## glnH, Glutamine-binding periplasmic protein, Escherichia coli

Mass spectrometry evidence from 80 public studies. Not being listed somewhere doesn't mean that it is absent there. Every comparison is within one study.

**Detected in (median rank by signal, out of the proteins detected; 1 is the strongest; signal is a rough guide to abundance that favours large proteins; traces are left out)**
* biofilm [#130 of 2100 (2 studies, 110 to 160)]
* cultured cells (Escherichia coli with Piromyces finnis) [#180 of 1600 (1 study)]
* cultured cells [#200 of 1600 (68 studies, middle half 130 to 320)]
* cultured cells (Escherichia coli with Escherichia phage hildybeyeler) [#270 of 2400 (1 study)]
* cultured cells (Escherichia coli with Escherichia virus T7) [#330 of 2700 (1 study)]
* bdelloplasts (Escherichia coli with Bdellovibrio bacteriovorus) [#170 of 670 (1 study)]
* cultured cells (Escherichia coli with Eggerthella lenta) [#290 of 1300 (1 study)]
* adhered cells [#480 of 1000 (1 study)]
* SNU-C5 cells (Homo sapiens with Escherichia coli) [#4600 of 9100 (1 study)]

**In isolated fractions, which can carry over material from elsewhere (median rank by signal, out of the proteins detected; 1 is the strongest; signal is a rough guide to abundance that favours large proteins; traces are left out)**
* cultured cells, extracellular vesicles [#42 of 660 (2 studies, 37 to 46)]
* colony biofilm, outer membrane and extracellular matrix [#43 of 610 (1 study)]
* cultured cells, insoluble fraction [#100 of 2100 (1 study)]
* cultured cells, soluble fraction [#310 of 2100 (1 study)]
* culture medium (Escherichia phage lambda with Escherichia coli) [#270 of 1500 (1 study)]
* cultured cells, protein aggregates [#490 of 2400 (1 study)]

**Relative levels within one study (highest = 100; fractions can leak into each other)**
* fractions of cultured cells: Tris-soluble fraction 100

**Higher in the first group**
* Escherichia coli K-12 MG1655 cells | L31 deletion vs wild type | 2.1× (n=3)
* Escherichia coli K-12 cells | editing-deficient IleRS vs wild-type IleRS, both with clpB deletion and valine added | 1.5× (n=4)
* Escherichia coli K-12 cells | editing-deficient IleRS vs wild-type IleRS, both with clpB deletion and norvaline added | 1.8× (n=4)
* Escherichia coli K-12 cells | valine added vs no addition, editing-deficient IleRS with clpB deletion | 1.5× (n=4)
* Escherichia coli K-12 cells | norvaline added vs no addition, editing-deficient IleRS with clpB deletion | 1.7× (n=4)
* Escherichia coli K-12 cells | norvaline added vs no addition, editing-deficient IleRS | 1.5× (n=4)
* Escherichia coli K-12 DH5α cells grown in M9LB medium | exponential phase vs lag phase | 1.4× (n=3)
* Escherichia coli K-12 DH5α cells grown in M9LB medium | early stationary phase vs exponential phase | 2× (n=3)
* Escherichia coli BW25113 cells grown anaerobically in LB with nitrate | mnmA deletion vs wild type | 1.7× (n=3)
* Escherichia coli BW25113 cells grown anaerobically in LB with nitrate | 2,2'-dipyridyl (iron chelation) vs no chelator, in tusA deletion | 1.5× (n=3)
* engineered formatotrophic Escherichia coli K4 strains | K4M* strain vs K4e parental strain | 2× (n=3)
* engineered formatotrophic Escherichia coli K4 strains | evolved K4Me1 vs K4e parental strain | 3× (n=3)
* engineered formatotrophic Escherichia coli K4 strains | evolved K4Me2 vs K4e parental strain | 3.4× (n=3)
* Escherichia coli BW25113 cells grown in Mueller Hinton broth, exponential phase | tolC ybjP double deletion vs wild type, exponential phase | 1.5× (n=3)
* engineered E. coli strain MX203 cultures | 0.05 mM IPTG vs no IPTG, phaB plasmid | 1.9× (n=3)
* human SNU-C5 colorectal cancer cells | EPEC-0 infection (2 h) vs uninfected | 21× (n=2)
* human SNU-C5 colorectal cancer cells | EPEC-1 infection (2 h) vs uninfected | 110× (n=2)
* human SNU-C5 colorectal cancer cells | EPEC-2 infection (2 h) vs uninfected | 85× (n=2)
* human SNU-C5 colorectal cancer cells | EPEC-1 TirAA infection (2 h) vs uninfected | 130× (n=2)

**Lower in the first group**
* Escherichia coli cells | pta mutant vs wild type | 1.9× (n=3)
* Escherichia coli W3110 Δrha cells carrying a rhamnose-inducible expression vector, grown in LB | periplasmic hGH production (DsbA signal peptide) vs empty vector | 7.7× (n=3)
* Escherichia coli W3110 Δrha cells carrying a rhamnose-inducible expression vector, grown in LB | periplasmic hGH production (OmpA signal peptide) vs empty vector | 9.8× (n=3)
* Escherichia coli W3110 Δrha cells carrying a rhamnose-inducible expression vector, grown in LB | periplasmic hGH production (PhoA signal peptide) vs empty vector | 11× (n=3)
* Escherichia coli clinical strain MS14387 cells | human serum vs RPMI medium, 2 h | 1.5× (n=6)
* uropathogenic Escherichia coli CFT073 cells grown in MOPS glucose minimal medium | aerobic vs anaerobic growth, wild type | 2.3× (n=3)
* Escherichia coli K-12 MG1655 cells grown in MOPS glucose minimal medium | aerobic vs anaerobic growth, wild type | 2.6× (n=3)
* Escherichia coli K-12 cells growing in LB | 90 min outgrowth vs stationary phase (0 min) | 3.3× (n=2)
* Escherichia coli ATCC 25922 grown to early stationary phase in Mueller-Hinton broth | nitroxoline-resistant mutant M1 vs wild type | 1.7× (n=4)
* Escherichia coli ATCC 25922 grown to early stationary phase in Mueller-Hinton broth | nitroxoline-resistant mutant M10 vs wild type | 1.9× (n=4)
* Escherichia coli K-12 MG1655 cultures | lon E240K suppressor vs rnpA49 parent, both at 30 C | 1.4× (n=2)
* Escherichia coli K-12 MG1655 cultures | lon E240K suppressor vs rnpA49 parent, both at 40 C | 1.4× (n=2)
* Escherichia coli K-12 MG1655 cultures | 5x rnpA49 amplification vs rnpA49 parent, both at 40 C | 1.4× (n=2)
* Escherichia coli ATCC 25922 cells grown in LB to early stationary phase | corramycin (0.125x MIC) vs DMSO | 2.3× (n=4)

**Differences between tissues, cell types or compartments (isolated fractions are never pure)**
* Escherichia coli cultured cells | outer membrane vesicles vs parent whole bacteria | 1.9× higher (n=3)